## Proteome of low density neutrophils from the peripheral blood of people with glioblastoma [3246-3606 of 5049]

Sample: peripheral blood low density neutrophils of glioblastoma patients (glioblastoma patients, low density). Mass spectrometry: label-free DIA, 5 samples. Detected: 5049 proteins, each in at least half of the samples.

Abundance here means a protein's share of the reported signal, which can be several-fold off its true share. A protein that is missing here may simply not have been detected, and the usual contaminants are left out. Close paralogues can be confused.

gene	share (ppm)	seen_in
SCYL1	8.2	5/5
UBAC1	8.2	5/5
FIG4	8.2	5/5
FXR1	8.2	5/5
APLP2	8.2	5/5
CPS1	8.2	4/5
TBC1D13	8.2	5/5
FCHO1	8.2	5/5
TAB1	8.2	5/5
TUBB6	8.2	5/5
ATRX	8.2	5/5
SEMA4D	8.1	5/5
RBM22	8.1	5/5
SNTB2	8.1	5/5
ODF2	8.1	5/5
TNFRSF1A	8.1	5/5
PRKAB1	8	5/5
UBL3	8	5/5
AKTIP	8	5/5
LIPE	8	5/5
DHX36	8	5/5
TBC1D22A	8	5/5
WDR81	8	5/5
OGT	8	5/5
GORASP2	8	5/5
TRA2A	8	5/5
RDH14	8	5/5
IMPACT	8	5/5
RHOF	8	5/5
ATP6V0A2	8	5/5
SNTB1	8	5/5
SCAMP1	7.9	5/5
POLR2G	7.9	5/5
TDP1	7.9	5/5
AKR1C1	7.9	5/5
LPIN2	7.9	5/5
ABHD17B	7.9	5/5
SCPEP1	7.9	5/5
PRMT2	7.9	5/5
BCAS2	7.9	5/5
SPRYD4	7.9	5/5
MON2	7.8	5/5
GOLGA4	7.8	5/5
SAP130	7.8	5/5
EXOSC9	7.8	5/5
ZFYVE1	7.8	5/5
PARP12	7.8	5/5
NDUFA6	7.8	5/5
PLOD1	7.8	5/5
ALG1	7.8	5/5
SELENOH	7.8	5/5
DCAF11	7.8	5/5
EIF2B4	7.8	5/5
PPP1R14B	7.7	5/5
MSL1	7.7	5/5
ALG10	7.7	5/5
SEPHS2	7.7	5/5
LIMA1	7.7	5/5
AIG1	7.7	5/5
TNFSF14	7.7	5/5
ZDHHC18	7.7	5/5
PHF1	7.7	5/5
PRRC1	7.7	5/5
PURB	7.7	5/5
GCC1	7.7	5/5
ERGIC3	7.7	5/5
SYTL3	7.7	5/5
ZRANB2	7.7	5/5
NCOR1	7.7	5/5
THEM6	7.7	5/5
SLC8B1	7.7	5/5
AAMDC	7.7	5/5
SMAD2	7.7	5/5
SGPL1	7.7	5/5
LSM1	7.6	5/5
DMAP1	7.6	5/5
PPCDC	7.6	5/5
GDE1	7.6	5/5
HLA-H	7.6	5/5
RBM47	7.6	5/5
PIP4P1	7.6	5/5
PMVK	7.6	5/5
SETD3	7.6	5/5
BRAF	7.6	5/5
SNAP29	7.5	5/5
AFG2B	7.5	5/5
USP19	7.5	5/5
OCIAD1	7.5	5/5
ARIH2	7.5	5/5
NCBP3	7.5	5/5
HERC3	7.5	5/5
NDRG3	7.5	5/5
NT5C	7.5	5/5
SEMA4B	7.5	5/5
HSP90AB4P	7.5	5/5
FNDC3A	7.5	5/5
ZFPL1	7.5	5/5
INTS13	7.5	5/5
SUMO2	7.4	5/5
MON1B	7.4	5/5
JAGN1	7.4	5/5
BLOC1S2	7.4	5/5
KAT8	7.4	5/5
CD38	7.4	5/5
H3-3A	7.4	5/5
TRIM33	7.4	5/5
THOC1	7.4	5/5
RPL29	7.4	5/5
AGPAT1	7.4	5/5
DEGS1	7.4	5/5
PNPLA6	7.4	5/5
SLC38A10	7.4	5/5
GPX3	7.4	5/5
FNTB	7.4	5/5
RGS19	7.4	5/5
MZB1	7.4	5/5
MFN2	7.4	5/5
ATXN2L	7.4	5/5
BOD1L1	7.4	5/5
MAN2B2	7.4	5/5
SELENOO	7.3	5/5
PCSK9	7.3	5/5
PACS2	7.3	5/5
ZBED1	7.3	5/5
YIF1B	7.3	5/5
FGG	7.3	5/5
PPIL2	7.3	5/5
CEP135	7.3	5/5
STK39	7.3	5/5
NFYC	7.3	5/5
HIKESHI	7.3	5/5
PGK2	7.3	5/5
NUP58	7.3	5/5
ZNF22	7.3	5/5
RBM26	7.3	5/5
PRRC2C	7.2	5/5
LAS1L	7.2	5/5
CPVL	7.2	5/5
TTC7B	7.2	5/5
MAD2L1	7.2	5/5
RNASEH2B	7.2	5/5
Q6ZSR9	7.2	5/5
TRIM38	7.2	5/5
PPBP	7.2	5/5
YY1	7.1	5/5
UBXN4	7.1	5/5
TMEM104	7.1	5/5
TMEM14C	7.1	5/5
COMMD2	7.1	5/5
CLU	7.1	5/5
CEACAM3	7.1	5/5
BIRC2	7.1	5/5
NCOA7	7.1	5/5
BECN1	7.1	5/5
EIF4E3	7.1	5/5
ELAPOR1	7	4/5
SCLY	7	5/5
NAA25	7	5/5
MYH10	7	5/5
RPS4Y1	7	4/5
PLCB3	7	5/5
SF3B6	7	5/5
RETREG2	7	5/5
STARD3	7	5/5
RPS6KB1	7	5/5
EMC7	7	5/5
KXD1	7	5/5
ABAT	7	5/5
TEX10	7	5/5
PIEZO1	7	5/5
ATRN	7	5/5
HDAC4	6.9	5/5
SMC6	6.9	5/5
RILPL2	6.9	5/5
RFC3	6.9	5/5
INTS4	6.9	5/5
NUBP2	6.9	5/5
NUDCD2	6.9	5/5
GID8	6.9	5/5
CD163	6.9	4/5
STAT2	6.9	5/5
EMD	6.9	5/5
SMNDC1	6.9	5/5
SMAP	6.9	5/5
SPTB	6.9	3/5
NTPCR	6.9	5/5
ZNF384	6.9	5/5
LGALS8	6.9	5/5
RGL2	6.9	5/5
ABHD12	6.9	5/5
CCDC6	6.9	5/5
TIMM13	6.8	5/5
VPS37A	6.8	5/5
FIS1	6.8	5/5
DENND1A	6.8	5/5
WDR18	6.8	5/5
SMARCA4	6.8	5/5
NDUFA5	6.8	5/5
BRI3	6.8	5/5
TUBGCP4	6.8	5/5
KIAA2013	6.8	5/5
TMBIM6	6.8	5/5
SHKBP1	6.8	5/5
DUT	6.8	5/5
IGSF6	6.8	5/5
TRIP13	6.8	5/5
CST3	6.8	5/5
CCDC91	6.8	5/5
CLP1	6.8	5/5
CHD1L	6.7	5/5
TCEAL3	6.7	5/5
KIN	6.7	5/5
GRPEL1	6.7	5/5
PLG	6.7	5/5
SEC23B	6.7	5/5
CHD2	6.7	5/5
NASP	6.7	5/5
GTF3C2	6.7	5/5
PANK2	6.7	5/5
WDR13	6.7	5/5
CYP20A1	6.7	5/5
RPL39/RPL39P5	6.7	5/5
ZDHHC20	6.7	5/5
ARHGEF11	6.7	5/5
TBC1D8	6.6	5/5
GNL1	6.6	5/5
APPL2	6.6	5/5
IRF2	6.6	5/5
CEP250	6.6	5/5
FSCN1	6.6	5/5
CCM2	6.6	5/5
TIMM44	6.6	5/5
CHERP	6.6	5/5
RNF167	6.6	5/5
MAP3K7	6.6	5/5
AHCYL1	6.5	5/5
UBE2J1	6.5	5/5
TOR2A	6.5	5/5
ERG28	6.5	5/5
EMSY	6.5	5/5
KIAA0040	6.5	5/5
GC	6.5	5/5
DUSP3	6.5	5/5
NDUFB7	6.5	5/5
FBXO38	6.4	5/5
DOCK10	6.4	5/5
BORCS5	6.4	5/5
PAXBP1	6.4	5/5
MAU2	6.4	5/5
HARS2	6.4	5/5
SON	6.4	5/5
TM7SF3	6.4	5/5
ENY2	6.4	5/5
OVCA2	6.4	5/5
FBXO7	6.4	5/5
IFT27	6.4	5/5
COMMD7	6.4	5/5
IPO4	6.4	5/5
HAAO	6.4	5/5
COX7A2L	6.4	5/5
WDR48	6.4	5/5
CHMP5	6.4	5/5
RETREG3	6.4	5/5
NDUFS4	6.4	5/5
CSTF2T	6.4	5/5
NEB	6.4	5/5
VRK3	6.3	5/5
TXNL4A	6.3	5/5
TOMM40	6.3	5/5
EP300	6.3	5/5
FBXO45	6.3	5/5
KPNA1	6.3	5/5
GCDH	6.3	5/5
TRAPPC14	6.3	5/5
RRP12	6.3	5/5
HECA	6.3	5/5
CMTR1	6.3	5/5
UBE2Q1	6.2	5/5
CETN2	6.2	5/5
ATG16L1	6.2	5/5
GABARAP	6.2	5/5
NELFB	6.2	5/5
NT5DC3	6.2	5/5
NDUFS7	6.2	5/5
BCCIP	6.2	5/5
VAPB	6.2	5/5
NUDT16L1	6.1	5/5
MT-ND5	6.1	5/5
DBT	6.1	4/5
FBXW11	6.1	5/5
CHAMP1	6.1	5/5
TSC1	6.1	5/5
INTS14	6.1	5/5
HSP90AB2P	6.1	5/5
ANKRD13D	6.1	5/5
DHRS4	6.1	5/5
CAMK1D	6.1	5/5
ATL2	6.1	5/5
WDR70	6	5/5
PFDN4	6	5/5
MPEG1	6	5/5
KAT6A	6	5/5
CNOT9	6	5/5
DICER1	6	5/5
AKAP9	6	5/5
DDB2	6	5/5
NDEL1	6	5/5
TRAFD1	6	5/5
F13A1	6	5/5
ARGLU1	6	5/5
MITF	6	5/5
CENPB	6	5/5
THOC3	6	5/5
CHPT1	6	5/5
GMEB1	6	5/5
TRIM26	6	5/5
BRAP	5.9	5/5
AASDHPPT	5.9	5/5
CXCL2	5.9	5/5
NDUFB11	5.9	5/5
GEMIN5	5.9	5/5
LHPP	5.9	5/5
VIRMA	5.9	5/5
GATAD2A	5.9	5/5
ACYP2	5.9	5/5
RRM2B	5.9	5/5
COMMD5	5.9	5/5
THTPA	5.9	5/5
TFIP11	5.9	5/5
TGFBR1	5.9	5/5
TNFRSF10C	5.9	5/5
BCS1L	5.9	5/5
ABCF3	5.8	5/5
FLCN	5.8	5/5
RCOR3	5.8	5/5
WDR33	5.8	5/5
CAMK1	5.8	5/5
PRAF2	5.8	5/5
SLC25A13	5.8	5/5
RAPGEF2	5.8	5/5
LRSAM1	5.8	5/5
NDUFA7	5.8	5/5
MVB12A	5.8	5/5
KNTC1	5.8	5/5
STK11IP	5.8	5/5
YOD1	5.8	5/5
DTD1	5.8	5/5
RABL3	5.8	5/5
ARFGAP2	5.8	5/5
SLC66A3	5.7	5/5
INTS2	5.7	5/5
ZYG11B	5.7	5/5
DNAJC17	5.7	5/5
SNRNP27	5.7	5/5
G3BP2	5.7	5/5
HPX	5.7	5/5
NDUFS6	5.7	5/5
PHIP	5.7	5/5
ZC3HC1	5.7	5/5
NELFE	5.7	5/5
RPL36A	5.7	5/5